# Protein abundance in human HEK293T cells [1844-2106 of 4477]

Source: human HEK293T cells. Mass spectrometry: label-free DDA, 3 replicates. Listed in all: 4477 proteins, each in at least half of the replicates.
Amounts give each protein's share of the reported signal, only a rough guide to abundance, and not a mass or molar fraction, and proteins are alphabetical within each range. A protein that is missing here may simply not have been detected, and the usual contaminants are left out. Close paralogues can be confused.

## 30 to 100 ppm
gene	protein id
ABCB7	O75027
AFDN	P55196
AFG3L2	Q9Y4W6
AK3	Q9UIJ7
AKT1	P31749
AMOT	Q4VCS5
AP1S2	P56377
APIP	Q96GX9
ASCC3	Q8N3C0
ATP5ME	P56385
BACC1	Q8IXM2
BCAT2	O15382
BDH2	Q9BUT1
BRD4	O60885
BROX	Q5VW32
C8orf33	Q9H7E9
CALU	O43852
CAPN1	P07384
CAPN2	P17655
CASP6	P55212
CAT	P04040
CCDC12	Q8WUD4
CDCA8	Q53HL2
CDK5RAP3	Q96JB5
CDK6	Q00534
CENPM	Q9NSP4
CFAP298	P57076
CHAF1B	Q13112
CHD4	Q14839
CHMP3	Q9Y3E7
CHMP4B	Q9H444
CHTOP	Q9Y3Y2
CLEC16A	Q2KHT3
COA3	Q9Y2R0
COMMD4	Q9H0A8
COMMD9	Q9P000
COPS3	Q9UNS2
CPSF1	Q10570
CRNKL1	Q9BZJ0
CSRP2	Q16527
CSTF1	Q05048
CTNNBL1	Q8WYA6
CTR9	Q6PD62
CUL2	Q13617
CUL5	Q93034
DAD1	P61803
DBNL	Q9UJU6
DCAF13	Q9NV06
DCTN4	Q9UJW0
DDX49	Q9Y6V7
DDX51	Q8N8A6
DDX52	Q9Y2R4
DERL1	Q9BUN8
DHX29	Q7Z478
DHX38	Q92620
DNAAF10	Q96MX6
DNAJC10	Q8IXB1
DNAJC11	Q9NVH1
DOCK7	Q96N67
DPCD	Q9BVM2
DR1	Q01658
DRAP1	Q14919
DTD1	Q8TEA8
EBP	Q15125
EDF1	O60869
EHD4	Q9H223
EIF2AK2	P19525
EIF2B3	Q9NR50
ELP2	Q6IA86
ENY2	Q9NPA8
EPS15L1	Q9UBC2
ERGIC1	Q969X5
ERLIN2	O94905
FIS1	Q9Y3D6
FXN	Q16595
GALK1	P51570
GALM	Q96C23
GAMT	Q14353
GCA	P28676
GET4	Q7L5D6
GHITM	Q9H3K2
GIGYF2	Q6Y7W6
GLMN	Q92990
GLUL	P15104
GMPPA	Q96IJ6
GNAI3	P08754
GNAS	Q5JWF2
GNL3L	Q9NVN8
GOLPH3L	Q9H4A5
GOPC	Q9HD26
GTF3C4	Q9UKN8
HBS1L	Q9Y450
HEATR3	Q7Z4Q2
HEXA	P06865
HIGD1A	Q9Y241
INA	Q16352
INTS3	Q68E01
IPO8	O15397
IWS1	Q96ST2
KIF21B	O75037
KLC2	Q9H0B6
LARP7	Q4G0J3
LCMT1	Q9UIC8
LIMS1	P48059
LMAN1	P49257
LTN1	O94822
LTV1	Q96GA3
LYAR	Q9NX58
MAGT1	Q9H0U3
MARCHF5	Q9NX47
METAP1	P53582
MICOS13	Q5XKP0
MID1	O15344
MIX23	Q4VC31
MKRN2	Q9H000
MPC2	O95563
MPHOSPH6	Q99547
MRM3	Q9HC36
MRPL10	Q7Z7H8
MRPL28	Q13084
MRPL38	Q96DV4
MRPL41	Q8IXM3
MRPL48	Q96GC5
MRPL53	Q96EL3
MRPL58	Q14197
MRPS10	P82664
MRPS26	Q9BYN8
MRPS28	Q9Y2Q9
MSI1	O43347
MTR	Q99707
MTX2	O75431
NAPG	Q99747
NCBP3	Q53F19
NCDN	Q9UBB6
NDUFA11	Q86Y39
NDUFA12	Q9UI09
NDUFA4	O00483
NDUFB4	O95168
NEFM	P07197
NEK7	Q8TDX7
NEK9	Q8TD19
NELFB	Q8WX92
NFU1	Q9UMS0
NLN	Q9BYT8
NOL10	Q9BSC4
NOL6	Q9H6R4
NOL7	Q9UMY1
NOP16	Q9Y3C1
NPM3	O75607
NQO2	P16083
NT5C	Q8TCD5
NUBP1	P53384
NUDT10	Q8NFP7
NUDT16	Q96DE0
NUP35	Q8NFH5
OGDH	Q02218
ORC2	Q13416
ORC3	Q9UBD5
OXA1L	Q15070
PABPN1	Q86U42
PAM16	Q9Y3D7
PAPSS1	O43252
PATJ	Q8NI35
PDLIM5	Q96HC4
PELO	Q9BRX2
PGM3	O95394
PHF6	Q8IWS0
PHPT1	Q9NRX4
PICALM	Q13492
PIGT	Q969N2
PIH1D1	Q9NWS0
PLAA	Q9Y263
PLIN3	O60664
POLR3C	Q9BUI4
PPP1CC	P36873
PPP2R1B	P30154
PPP3CA	Q08209
PPT1	P50897
PRIM2	P49643
PRKRA	O75569
PRPF31	Q8WWY3
PSMG2	Q969U7
PTPN1	P18031
PTRHD1	Q6GMV3
PUS1	Q9Y606
QDPR	P09417
QPRT	Q15274
RAB13	P51153
RAB1A	P62820
RAB3GAP1	Q15042
RAB9A	P51151
RANBP3	Q9H6Z4
RAP2B	P61225
RBM17	Q96I25
RCL1	Q9Y2P8
RCN1	Q15293
REEP5	Q00765
RELA	Q04206
REXO4	Q9GZR2
RIOK1	Q9BRS2
RMDN1	Q96DB5
RNASEH2B	Q5TBB1
RNASEH2C	Q8TDP1
RPAP3	Q9H6T3
RPP25L	Q8N5L8
RPS6KB1	P23443
RRAGA	Q7L523
RRP9	O43818
RTCA	O00442
S100A13	Q99584
SART3	Q15020
SCARB1	Q8WTV0
SDAD1	Q9NVU7
SEPTIN7	Q16181
SFXN4	Q6P4A7
SHMT1	P34896
SLC16A1	P53985
SLC30A7	Q8NEW0
SLC7A5	Q01650
SMS	P52788
SNX1	Q13596
SPTBN1	Q01082
SRPK1	Q96SB4
SRPRA	P08240
STAT3	P40763
STEEP1	Q9H5V9
STOM	P27105
STT3B	Q8TCJ2
SUPT4H1	P63272
SYPL1	Q16563
TBC1D10B	Q4KMP7
TBC1D4	O60343
TJP1	Q07157
TMED2	Q15363
TMED4	Q7Z7H5
TMEM11	P17152
TPMT	P51580
TPR	P12270
TPX2	Q9ULW0
TRAPPC1	Q9Y5R8
TRAPPC5	Q8IUR0
TRIP12	Q14669
TRIR	Q9BQ61
TRMT6	Q9UJA5
TST	Q16762
TUBB3	Q13509
TUBB6	Q9BUF5
TUBGCP3	Q96CW5
TWF2	Q6IBS0
TXNDC9	O14530
UBE2A	P49459
UBFD1	O14562
UGP2	Q16851
UPF3B	Q9BZI7
UROD	P06132
USP9X	Q93008
UTP25	Q68CQ4
VPS33A	Q96AX1
VPS53	Q5VIR6
VPS8	Q8N3P4
XPO6	Q96QU8
XRN1	Q8IZH2
ZW10	O43264